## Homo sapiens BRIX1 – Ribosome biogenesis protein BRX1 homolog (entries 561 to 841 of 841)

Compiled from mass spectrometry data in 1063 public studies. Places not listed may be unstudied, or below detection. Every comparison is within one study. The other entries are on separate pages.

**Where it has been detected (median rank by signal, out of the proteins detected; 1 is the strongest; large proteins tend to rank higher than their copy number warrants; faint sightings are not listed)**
nasal mucosa: #2300 of 4000 (1 study)
iPSC-derived midbrain progenitor cells: #3000 of 6700 (1 study)
MUTZ-3 cells: #2300 of 4200 (1 study)
2-cell embryo: #2900 of 6100 (1 study)
testis: #2800 of 5700 (1 study)
mesangial cells: #3000 of 6800 (1 study)
low-density neutrophils: #2100 of 3200 (1 study)
monocyte-derived macrophages: #2800 of 5700 (5 studies, 1300 to 3800)
astrocytes (Homo sapiens with Severe acute respiratory syndrome coronavirus 2): #2800 of 5600 (1 study)
LGG275 astrocytoma cells: #2700 of 5300 (1 study)
colorectal adenoma: #2700 of 5200 (2 studies, 1800 to 3500)
myoblasts: #2200 of 3400 (1 study)
liver metastasis: #3100 of 7000 (1 study)
trophectoderm stem cells: #2000 of 3000 (1 study)
monocytes: #2200 of 3400 (2 studies, 1800 to 2500)
skull: #2400 of 4200 (2 studies, 1500 to 3400)
cardiac fibroblasts: #2200 of 3200 (2 studies, 1600 to 2700)
lung adenocarcinoma cells: #3200 of 7100 (2 studies, 810 to 5700)
aortic smooth muscle cells: #2800 of 5300 (1 study)
dermal lymphatic endothelial cells: #2600 of 4600 (1 study)
osteoblasts: #3300 of 7100 (1 study)
DKFZ-BT66 cells: #2900 of 5700 (1 study)
synovial fibroblasts: #3000 of 6000 (1 study)
ES-2 cells: #2700 of 4800 (1 study)
peripheral blood mononuclear cells: #3100 of 6300 (3 studies, 2800 to 3200)
hepatocytes: #2800 of 5100 (3 studies, 2400 to 2900)
pancreatic duct-like organoids: #2800 of 5200 (2 studies, 2700 to 2900)
intermediate monocytes: #2500 of 4100 (1 study)
endothelial cells: #2600 of 4300 (1 study)
GSC456 glioblastoma stem cells: #3300 of 7000 (1 study)
melanoma: #3400 of 7400 (2 studies, 3100 to 3700)
brain organoids (Homo sapiens with Oropouche virus): #2900 of 5200 (1 study)
iPSC-derived cardioids: #2700 of 4600 (1 study)
cortical organoids: #2800 of 4900 (3 studies, 1600 to 3000)
colon: #2700 of 4400 (3 studies, 2500 to 2800)
placenta barrier model: #3400 of 7000 (1 study)
stratum corneum: #2400 of 3500 (1 study)
pluripotent stem cell-derived neurons: #2600 of 4100 (1 study)
lung tumor: #2800 of 4700 (5 studies, 1400 to 4000)
high-grade glioma: #2800 of 4600 (1 study)
OVSAHO cells: #2900 of 5000 (1 study)
colon goblet cells: #3500 of 6800 (1 study)
heart: #2800 of 4400 (1 study)
vertebra: #3200 of 5700 (1 study)
medulloblastoma: #3900 of 8200 (1 study)
thoracic aorta: #3500 of 6800 (1 study)
pancreatic neuroendocrine neoplasm: #3600 of 7000 (1 study)
medulloblastoma tumor: #3900 of 8300 (1 study)
SCC13 cells: #2900 of 4400 (1 study)
head and neck squamous cell carcinoma tumor: #4200 of 9200 (1 study)
CaOV3 cells: #3100 of 5000 (1 study)
adrenal gland: #3700 of 6900 (2 studies, 3200 to 4200)
Mast97 cells: #4200 of 8700 (1 study)
LX-2 cells: #3900 of 7300 (2 studies, 3200 to 4500)
kidney: #3400 of 5400 (2 studies, 2500 to 4200)
carotid atherosclerotic plaque: #3100 of 4400 (1 study)
brain: #3700 of 6300 (1 study)
colon mucosa: #3300 of 4900 (1 study)
synovial membrane: #3900 of 7000 (1 study)
breast: #3800 of 6600 (2 studies, 2600 to 5000)
IGROV1 cells: #3400 of 5200 (1 study)
MAST109 cells: #4400 of 8700 (1 study)
jejunal mucosa: #3900 of 6400 (1 study)
NIH:OVCAR-3 cells: #3400 of 4900 (1 study)
germinal vesicle oocytes: #3800 of 6000 (1 study)
kidney tubulointerstitium: #4100 of 6800 (1 study)
jejunal enterocytes: #4000 of 6200 (1 study)
tumor: #4100 of 6200 (1 study)
retinal pigment epithelium: #4500 of 7100 (1 study)

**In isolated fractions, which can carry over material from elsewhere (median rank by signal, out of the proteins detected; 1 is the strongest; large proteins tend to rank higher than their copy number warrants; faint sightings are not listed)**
HCT116 cells, nucleoli: #51 of 970 (1 study)
Huh7 cells, polysomes (Homo sapiens with Zika virus): #100 of 960 (1 study)
HEK293 cells, Sarkosyl-soluble fraction: #200 of 3300 (1 study)
Huh7 cells, polysomes (Homo sapiens with Poliovirus): #110 of 990 (1 study)
naive pluripotent stem cells, chromatin: #280 of 5600 (1 study)
Huh7 cells, polysomes: #120 of 990 (1 study)
Huh7 cells, polysomes (Homo sapiens with Dengue virus): #120 of 880 (1 study)
U2OS cells, microtubule-enriched residue: #220 of 2800 (1 study)
H1299 cells, nuclear inclusions: #260 of 3300 (1 study)
RPE1 cells, chromatin: #340 of 4600 (1 study)
HAP1 cells, nucleus: #250 of 2400 (1 study)
SU-DHL-5 cells, chromatin: #320 of 3400 (1 study)
foreskin fibroblasts, nucleus: #370 of 4500 (1 study)
HCT116 cells, nucleus: #330 of 3100 (4 studies, 140 to 370)
fibroblasts, nucleus: #520 of 6600 (1 study)
MDA-MB-231 cells, nucleus: #440 of 4600 (1 study)
HEK293 cells, chromatin: #440 of 4500 (1 study)
IMR-90 cells, insoluble fraction: #580 of 7300 (1 study)
fibroblasts, nucleus (Homo sapiens with Murine respirovirus): #570 of 6600 (1 study)
KBM-7 cells, chromatin: #400 of 3200 (1 study)
U2OS cells, nucleus: #360 of 2300 (2 studies, 330 to 400)
engineered vascular tissue, ECM-enriched extract (guanidine): #680 of 7800 (1 study)
U2OS cells, chromatin: #460 of 3600 (2 studies, 160 to 770)
HEK293 cells, nucleoplasm: #490 of 3400 (1 study)
HEK293 cells, polysome fractions 11-20: #410 of 2300 (1 study)
iPSC-derived cardiac fibroblast matrix, decellularized extracellular matrix: #670 of 5700 (1 study)
SK-BR-3 cells, membranes: #440 of 2500 (1 study)
RPE1 cells, DNA-protein cross-links: #420 of 2200 (1 study)
HEK293F cells, nucleus: #670 of 5100 (1 study)
HEK293 cells, polysome fractions 9-10: #500 of 2900 (1 study)
MIA PaCa-2 cells, membranes: #450 of 2300 (1 study)
rhabdomyosarcoma cells, membranes: #670 of 4500 (1 study)
SK-N-AS cells, plasma membrane: #670 of 4400 (1 study)
Jurkat cells, extracellular vesicles: #610 of 3600 (1 study)
dermal fibroblasts, extracellular matrix: #400 of 1400 (1 study)
Huh7 cells, nucleus: #780 of 4200 (1 study)
PNT2 cells, membranes: #660 of 3000 (1 study)
NGP cells, plasma membrane: #980 of 5500 (1 study)
NCCIT cells, membranes: #800 of 3400 (1 study)
LAPC-4 cells, extracellular vesicles: #1000 of 5600 (1 study)
PC-3 cells, membranes: #1000 of 4600 (1 study)
metastatic melanoma tissue, extracellular vesicles: #1300 of 6000 (1 study)
16HBE14o- cells, microvesicles: #1000 of 3800 (1 study)
HEK293T cells, microsomes: #1400 of 6400 (1 study)
kidney organoids, extracellular matrix: #1000 of 3500 (1 study)
HEK293T cells, REEP5-positive ER membrane vesicles: #1100 of 3700 (1 study)
BLaER1 cells, chromatin: #1300 of 4800 (1 study)
SK-N-BE(2)-C cells, plasma membrane: #1400 of 4900 (1 study)
glioblastoma cells, mitochondria-associated membranes: #1800 of 7500 (1 study)

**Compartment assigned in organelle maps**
nucleus: U2OS cells, NCI-H1568 cells, NCI-H1975 cells, NCI-H2009 cells, NCI-H727 cells, Flp-In 293 cells, liver, SGBS adipocytes, SGBS preadipocytes, iNeurons, CFBE41o- cells

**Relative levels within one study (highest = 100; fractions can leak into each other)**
liver sinusoidal endothelial cells 100, hepatic stellate cells 96, hepatocytes 49, Kupffer cells 35
PLB-985 cells 100, Kasumi-1 cells 73, KG-1 cells 67, HL-60 cells 67, down to SET-2 cells 32
G-361 cells 100, A375 cells 98, SK-MEL-3 cells 69, SK-MEL-1 cells 69, down to SH-4 cells 42
KYSE-270 cells 100, SU.86.86 cells 56, COR-L24 cells 34, TT cells 19
SK-BR-3 cells membranes 100, PNT2 cells membranes 71, Caco-2 cells membranes 19
induced pluripotent stem cells 100, iPSC-derived endothelial cells 27, HUVEC 20
stromal vascular fraction 100, white adipose tissue 28
HCT116 cells 100, U2OS cells 70, HEK293T cells 68, RPE1 cells 47
SNU-182 cells 100, HepG2 cells 67, HLE cells 64, HuH-6 cells 63, down to Hep3B cells 35
HPAC cells 100, Panc 10.05 cells 88, AsPC-1 cells 57, MIA PaCa-2 cells 41, down to SW1990 cells 30
SNU-182 cells 100, HepG2 cells 67, PH5CM-LTb1 cells 67, HLE cells 64, down to Hep3B cells 35
GIN28 cells 100, astrocytes 76, GIN8 cells 55, GIN31 cells 42
K562 cells 100, NOMO-1 cells 49, MOLM-16 cells 33
fractions of HEK293T cells: microsomes 100, REEP5-positive ER membrane vesicles 86, whole 26
fractions of HEK293T cells: microsomes 100, SEC61b-positive ER membrane vesicles 49, whole 28
fractions of MDA-MB-231 cells: small extracellular vesicles 100, blebbisomes 81, large extracellular vesicles 34, motile vesicles 33

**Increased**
EBV infection (2 days) vs uninfected — primary B cells isolated from human peripheral blood and cultured — 1.4x (n=3)
EBV infection (4 days) vs uninfected — primary B cells isolated from human peripheral blood and cultured — 1.4x (n=3)
EBV infection (7 days) vs uninfected — primary B cells isolated from human peripheral blood and cultured — 1.3x (n=3)
primary colorectal cancer tumour vs normal colon tissue — formalin-fixed paraffin-embedded tissue from colorectal cancer patients — 1.9x (n=16)
colorectal cancer tumor vs adjacent normal tissue — colon tissue from colorectal cancer patients — 2.4x (n=45)
neoplastic parenchyma vs histologically healthy acinar parenchyma — microdissected parenchymal regions of pancreas from pancreatic ductal adenocarcinoma patients — 1.8x (n=9)
GTPBP8 knockout vs wild type — mitochondria isolated from human HEK293 cells — 2.1x (n=3)
MLN4924 vs DMSO in complete medium — human HEK293T cells — 1.8x (n=4)
vaccinia virus 18 h vs 18 h mock — human HFFF-TERT fibroblasts — 1.3x (n=3)
narciclasine (24 h) vs DMSO — human HMC3 microglial cells — 1.5x (n=3)
50 µM mitragynine (24 h) vs DMSO vehicle — human HT-29 colorectal adenocarcinoma cells — 1.9x (n=5)
MERS-CoV infection (24 h) vs mock — human Huh7 hepatoma cells — 1.3x (n=3)
poliovirus (3 h) vs mock — polysomes isolated from human Huh7 cells — 2.3x (n=3)
poliovirus (4 h) vs mock — polysomes isolated from human Huh7 cells — 2.3x (n=3)
ATG12 knockout vs wild type — day-12 induced neurons derived from human H9 embryonic stem cells — 1.6x (n=3)
iPSC 201B7 vs parental dermal fibroblasts — human induced pluripotent stem cells 201B7 vs human dermal fibroblasts HDF1388 in culture — 1.8x (n=3)
chronic BRAF-inhibitor resistant vs parental, both DMSO-treated — human K029A melanoma cells — 1.4x (n=3)
hepatocellular carcinoma tumor vs adjacent non-tumor tissue — liver tissue from patients with hepatocellular carcinoma — 4.3x (n=124)
lung tumor vs normal tumor-adjacent tissue — lung tissue of non-small cell lung cancer patients — 1.5x (n=25)
stimulation (anti-CD3/CD28, IL-12, IL-18, 18 h) vs IL-2 only — IL-2 expanded human MAIT cells isolated from blood and cultured — 1.6x (n=4)
48 h after enzymatic dissociation vs undissociated monolayer — human induced pluripotent stem cell-derived retinal pigment epithelium monolayers — 1.4x (n=3)
10 µM TBBPA vs DMSO (8 days) — in vitro differentiated human SGBS adipocytes — 2.4x (n=4)
10 µM TCBPA vs DMSO (8 days) — in vitro differentiated human SGBS adipocytes — 1.5x (n=4)
H2O2 (60 min) vs untreated — chromatin fraction of human U2OS cells — 2x (n=4)
etoposide-resistant WERI-ETOR vs parental WERI-RB1 — human WERI-RB1 retinoblastoma cells — 1.6x (n=5)

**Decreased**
PeS-9 (4 µM, 48 h) vs DMSO vehicle — human 22Rv1 prostate cancer cells — 2.8x (n=3)
22Rv1 prostate cancer cells vs benign RWPE-1 cells, both in MEM — human 22Rv1 prostate cancer cells vs human RWPE-1 benign prostate epithelial cells — 1.9x (n=3)
dBET6-resistant vs parental — human A1847 ovarian cancer cells — 2.8x (n=4)
osteogenic induction for 14 days vs growth medium (day 0), mock control cells — human ASC/TERT1 adipose-derived mesenchymal stem cells carrying an empty vector — 1.6x (n=3)
24 h after induction vs uninduced, both DMSO vehicle — chromatin fraction of human BLaER1 cells — 2x (n=3)
prototypic OROV BeAn infection vs mock — brain organoids derived from human induced pluripotent stem cells — 2x (n=3)
hESC-macrophage engraftment vs no macrophages, day 3 — engineered cardiac microtissues from human embryonic stem cell-derived cardiomyocytes and fibroblasts — 1.7x (n=7)
hESC-macrophage engraftment vs no macrophages, day 14 — engineered cardiac microtissues from human embryonic stem cell-derived cardiomyocytes and fibroblasts — 1.6x (n=9)
day 25 vs day 0 of differentiation — human cerebral organoids derived from stem cells — 1.3x (n=4)
day 43 vs day 0 of differentiation — human cerebral organoids derived from stem cells — 1.9x (n=4)
day 70 vs day 0 of differentiation — human cerebral organoids derived from stem cells — 2x (n=4)
day 120 vs day 0 of differentiation — human cerebral organoids derived from stem cells — 1.8x (n=4)
cortical organoids (IDMA medium) vs undifferentiated iPSCs — 10-week cortical organoids differentiated from human induced pluripotent stem cells vs human induced pluripotent stem cells (UCLiOO017-A-1 line) — 12x (n=3)
cortical organoids (BrainPhys medium) vs undifferentiated iPSCs — 10-week cortical organoids differentiated from human induced pluripotent stem cells vs human induced pluripotent stem cells (UCLiOO017-A-1 line) — 10x (n=3)
LIN28B siRNA vs non-targeting control siRNA — human Daoy medulloblastoma cells — 1.7x (n=3)
14 days of differentiation (PBS) vs undifferentiated — human neural stem cells differentiated in culture for 14 days vs human neural stem cells in culture — 2.4x (n=3)
doxycycline-induced EWSR1-FLI1 knockdown vs untreated — human EW-7 Ewing sarcoma cells with doxycycline-inducible EWSR1-FLI1 shRNA — 1.6x (n=3)
Httex1 72Q-GFP vs GFP alone — urea-soluble insoluble fraction of human HEK293 cells transfected with huntingtin exon 1 constructs — 1.7x (n=3)
chronic heat stress 39 °C for 4 days vs 37 °C, Hsp90α knockout — human HEK293T cells — 1.8x (n=3)
chronic heat stress 39 °C for 4 days vs 37 °C, Hsp90β knockout — human HEK293T cells — 1.5x (n=3)
14 days on 2D polystyrene vs day 0 — CD34-positive hematopoietic stem cells from mobilized peripheral blood of healthy donors, expanded in vitro — 1.7x (n=4)
14 days on 3D PDMS scaffolds vs day 0 — CD34-positive hematopoietic stem cells from mobilized peripheral blood of healthy donors, expanded in vitro — 1.6x (n=4)
day 12 of hepatogenic differentiation vs day 0 undifferentiated — human induced pluripotent stem cells undergoing hepatogenic differentiation — 4x (n=4)
ATRA (10 µM, 72 h) vs no ATRA, wild type — human HL-60 cells — quantified only in WT 72 h (n=2)
ionizing radiation-induced senescence vs proliferating cells — human hTERT RPE-1 retinal pigment epithelial cells — 2.1x (n=4)
SARS-CoV infection (24 h) vs mock — human Huh7 hepatoma cells — 1.7x (n=3)
SARS-CoV infection (48 h) vs mock — human Huh7 hepatoma cells — 1.5x (n=3)
day 7 vs day 0 of differentiation — human imBMEP-A immortalized bone marrow erythroid progenitor cells — 4.7x (n=8)
induced hepatocytes vs iPSCs, both control — induced hepatocytes differentiated from human iPSCs in culture vs human induced pluripotent stem cells — 1.7x (n=5)
Ngn2-induced neurons (18 days) vs hiPSCs — human hiPSC-derived Ngn2-induced neurons vs human hiPSCs — 1.8x (n=2)
differentiation time point 10 vs time point 1 — human iPSC-derived NGN2-induced glutamatergic neurons — 2.9x (n=2)
day 1 vs day 0 of neuronal differentiation — H9 human embryonic stem cells differentiating into induced neurons by NGN2 induction — 1.4x (n=2)
day 2 vs day 0 of neuronal differentiation — H9 human embryonic stem cells differentiating into induced neurons by NGN2 induction — 1.9x (n=2)
day 4 vs day 0 of neuronal differentiation — H9 human embryonic stem cells differentiating into induced neurons by NGN2 induction — 2.3x (n=2)
day 6 vs day 0 of neuronal differentiation — H9 human embryonic stem cells differentiating into induced neurons by NGN2 induction — 2.5x (n=2); this study has 3 more such comparisons
day 7 of neuronal induction vs undifferentiated iPSCs — human iPSC-derived cells carrying doxycycline-inducible NGN2, cultured feeder-free — 2.5x (n=3)
day 14 of neuronal induction vs undifferentiated iPSCs — human iPSC-derived cells carrying doxycycline-inducible NGN2, cultured feeder-free — 2.2x (n=3)
day 60 vs day 5 of maturation, wild type — human iPSC-derived cardiomyocytes — 3.8x (n=3)
day 60 vs day 5 of maturation, cTnC D65A mutant — human iPSC-derived cardiomyocytes — 2.9x (n=3)
iPSC-derived endothelial cells (day 21) vs undifferentiated iPSCs — human iPSC-derived endothelial cells vs human induced pluripotent stem cells — 2.9x (n=3)
day 17 of differentiation vs day 0 — human induced pluripotent stem cells differentiated into keratinocytes in culture — 2.5x (n=5)
day 7 of neuronal differentiation vs undifferentiated iPSCs — human KOLF2.1J iPSCs differentiated into neurons in culture — 1.7x (n=5)
day 10 of neuronal differentiation vs undifferentiated iPSCs — human KOLF2.1J iPSCs differentiated into neurons in culture — 3x (n=5)
day 14 of neuronal differentiation vs undifferentiated iPSCs — human KOLF2.1J iPSCs differentiated into neurons in culture — 2.8x (n=5)
day 21 of neuronal differentiation vs undifferentiated iPSCs — human KOLF2.1J iPSCs differentiated into neurons in culture — 2.9x (n=5)
day 28 of neuronal differentiation vs undifferentiated iPSCs — human KOLF2.1J iPSCs differentiated into neurons in culture — 3.5x (n=5)
day 21 of differentiation vs day 0 iPSCs — human Ff-I01 iPSCs differentiated into hepatocyte-like cells in 2D culture — 1.6x (n=3)
apical-out suspension culture vs Matrigel culture, both in differentiation medium for 6 days — human jejunal enteroids derived from adult stem cells — 2x (n=4)
MYLIP knockdown vs non-targeting control — lysosomes isolated by Lyso-IP from human K562 CRISPRi cells (total lysosomal extract) — 1.5x (n=3)
ATP6V1E1 knockdown vs non-targeting control — lysosomes isolated by Lyso-IP from human K562 CRISPRi cells (total lysosomal extract) — 2.1x (n=3)
10 nM R1881 vs ethanol vehicle — human LNCaP cells grown in charcoal-stripped serum medium — 1.5x (n=3)
day 15 of differentiation vs day 0, wild type — human LUHMES cells differentiated towards neurons in culture — 3.8x (n=3)
CL1-5 cell line vs CL1-0 cell line — membrane proteins from human lung adenocarcinoma cell lines — 1.6x (n=3)
TGF-β1 (10 days) vs untreated — human MCF10A cells — 1.5x (n=2)
palbociclib (7 days) vs DMSO, in serum-containing medium — human MDA-MB-231 breast cancer cells — 2.5x (n=2)
palbociclib (7 days) vs DMSO, serum-free medium for the last 24 h — human MDA-MB-231 breast cancer cells — 1.9x (n=3)
actinomycin D (18 h) vs untreated — human MDA-MB-231 breast cancer cells — 1.7x (n=5)
BMH-21 (18 h) vs untreated — human MDA-MB-231 breast cancer cells — 1.5x (n=5)
radioresistant vs parental (radiosensitive) — human MDA-MB-231 triple-negative breast cancer cells — 2.4x (n=3)
differentiation time point 10 vs time point 1 — human iPSC-derived patterned motor neurons — 3.5x (n=2)
day 21 neural stem cells vs day 0 iPSCs — 3D neural stem cell spheroids derived from human SBAD2 iPSCs by neural induction vs human SBAD2 induced pluripotent stem cells — quantified only in hiPSC D0 (n=5)
wheldone (1 µM, 24 h) vs DMSO — human OV231 ovarian cancer cells — 1.5x (n=3)
wheldone (1 µM, 24 h) vs DMSO — human OVCAR3 ovarian cancer cells — 1.5x (n=3)
5 uM brequinar (24 h) vs DMSO — human PaTu-8902 pancreatic cancer cells — 1.6x (n=3)
500 nM brequinar (7 days) vs DMSO — human PaTu-8902 pancreatic cancer cells — 1.7x (n=3)
5 uM brequinar (7 days) vs DMSO — human PaTu-8902 pancreatic cancer cells — 3.1x (n=3)
5 uM brequinar (24 h) vs DMSO — human PaTu-8988T pancreatic cancer cells — 1.4x (n=3)
PC3 prostate cancer cells vs benign RWPE-1 cells, both in MEM — human PC3 prostate cancer cells vs human RWPE-1 benign prostate epithelial cells — 2x (n=3)
day 3 vs day 0 of neuronal induction, 2D culture — human ReNcell neural stem cells differentiated into neurons — 1.6x (n=2)
day 8 vs day 0 of neuronal induction, 2D culture — human ReNcell neural stem cells differentiated into neurons — 2.1x (n=2)
day 18 vs day 0 of neuronal induction, 2D culture — human ReNcell neural stem cells differentiated into neurons — 1.8x (n=2)
palbociclib alone (enlarged) vs palbociclib plus Torin1 for 6 days — human RPE1 cells arrested in G1 with palbociclib — 1.4x (n=3)
6 h recovery vs no recovery after 1.75 mM formaldehyde, wild type — DNA-cross-linked proteins purified (PxP) from human RPE1 cells — 3.3x (n=3)
differentiated vs undifferentiated, wild type — human SH-SY5Y neuroblastoma cells — 1.5x (n=3)
retinoic acid in 10% FBS for 6 days vs undifferentiated — human SH-SY5Y neuroblastoma cells — 1.6x (n=3)
retinoic acid then retinoic acid plus TPA in 10% FBS for 6 days vs undifferentiated — human SH-SY5Y neuroblastoma cells — 1.7x (n=3)
retinoic acid in 3% FBS for 6 days vs undifferentiated — human SH-SY5Y neuroblastoma cells — 1.8x (n=3)
retinoic acid then retinoic acid plus TPA in 3% FBS for 6 days vs undifferentiated — human SH-SY5Y neuroblastoma cells — 1.6x (n=3)
500 nM decitabine vs untreated — human SKOV3-IP1 ovarian cancer cells — 2.6x (n=3)
MZ1-resistant vs parental — human SUM159 breast cancer cells — 2x (n=4)
DON vs untreated — human U1 promonocytic cells latently infected with HIV-1 — 1.6x (n=3)
DON plus prostratin vs untreated — human U1 promonocytic cells latently infected with HIV-1 — 1.6x (n=3)
DON vs untreated — human U937 promonocytic cells — 2.2x (n=3)
DON plus prostratin vs untreated — human U937 promonocytic cells — 2.3x (n=3)

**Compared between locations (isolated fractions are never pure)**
embryonal carcinoma cells vs foreskin fibroblasts — Homo sapiens — 2x higher (n=3)
primary adipocytes vs stromal vascular fraction — Homo sapiens — 4.9x lower (n=7)
cancer-associated fibroblasts vs cancer cell lines — Homo sapiens — 2.3x lower (n=3)
nucleus vs cytosol, resting cells — Homo sapiens CD4+ T cells — 6.2x higher (n=3)
isolated cerebral vessels vs bulk cortical tissue — cortical brain tissue of healthy adult humans — 4x higher (n=4)
nucleus vs cytoplasm in mock-infected cells — Homo sapiens cultured cells — 47x higher (n=4)
FOXJ1-positive vs FOXJ1-negative epithelium — laser-microdissected epithelial cells from human fallopian tube lesions and high-grade serous carcinoma — 1.6x lower (n=25)
fibroblasts vs embryonic stem cells — Homo sapiens — 1.5x lower (n=3)
fibroblasts vs iPSCs — Homo sapiens — 1.4x lower (n=3)
nuclear vs cytoplasmic fraction, mock-infected — Homo sapiens foreskin fibroblasts — 21x higher (n=3)
nuclear fraction vs cytoplasmic fraction — Homo sapiens HEK293F cells — 6.4x higher (n=4)
microsomes vs cell lysate — human HEK293T cells expressing cleavable epitope-tagged REEP5 — 3.5x higher (n=3)
microsomes vs cell lysate — human HEK293T cells expressing cleavable epitope-tagged SEC61b — 3.4x higher (n=3)
hepatic stellate cells vs hepatocytes — Homo sapiens — 2.1x higher (n=3)
HT-29 cells vs iPSCs — Homo sapiens — 1.4x higher (n=3)
HUVECs vs iPSCs — Homo sapiens — 3.9x lower (n=3)
hiPS cells vs HEK293 cells, both carrying inducible KRAB-dCas9 — Homo sapiens — 1.7x lower (n=3)
neurites vs somata, wild-type ZNF804A — Homo sapiens iPSC-derived cortical neurons — 4.6x lower (n=5)
30,000 g pellet vs 10,000 g pellet — extracellular vesicles from conditioned medium of human Jurkat cells — 3.3x lower (n=3)
KURAMOCHI vs OVSAHO cells — Homo sapiens — 1.5x lower (n=6)
liver sinusoidal endothelial cells vs hepatocytes — Homo sapiens — 2.1x higher (n=3)
MCF-7 vs HEK293 cells — Homo sapiens — 1.8x lower (n=3)
MoVes vs small EVs — extracellular vesicles from human MDA-MB-231 breast cancer cells — 2.8x lower (n=3)
nucleus vs whole cell input — human neural stem cells — 2x higher (n=4)
nucleus vs cytosol — human neural stem cells — 2x higher (n=4)
hSYN1::dTomato+ neurons vs SOX2::EGFP+ progenitors at day 40 — Homo sapiens — 1.4x lower (n=3)
hSYN1::dTomato+ neurons vs SOX2::EGFP+ progenitors at day 60 — Homo sapiens — 1.3x lower (n=3)
PC3 vs 22RV1 cells, both vehicle controls in full medium — Homo sapiens — 3x higher (n=2)
skull vs pelvis — Homo sapiens — 1.8x lower (n=15)
small extracellular vesicles vs cell lysate — human SW480 colorectal cancer cells — quantified only in SW480 lysate (n=3)
small membrane-bound remnants vs cell lysate — human SW620 colorectal cancer cells — quantified only in SW620 lysate (n=3)
whole adipose tissue vs stromal vascular fraction — Homo sapiens — 3.4x lower (n=7)

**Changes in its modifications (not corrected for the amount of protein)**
K110 acetylation (Q8TDN6): HDAC3 knockout with catalytically inactive HDAC3 vs wild type — human HAP1 cells — 1.6x higher (n=3)
K17 acetylation (Q8TDN6): MS-275 (3 µM, 24 h) vs untreated — human HAP1 cells — 1.7x higher (n=3)
K17 acetylation (Q8TDN6): HDAC3 knockout with catalytically inactive HDAC3 vs wild type — human HAP1 cells — 1.7x higher (n=3)
K17 acetylation (Q8TDN6): KANSL2 knockout vs wild type — human JJN3 multiple myeloma cells — 1.5x higher (n=4)
K53 acetylation (Q8TDN6): HDAC3 knockout with catalytically inactive HDAC3 vs wild type — human HAP1 cells — 1.6x higher (n=3)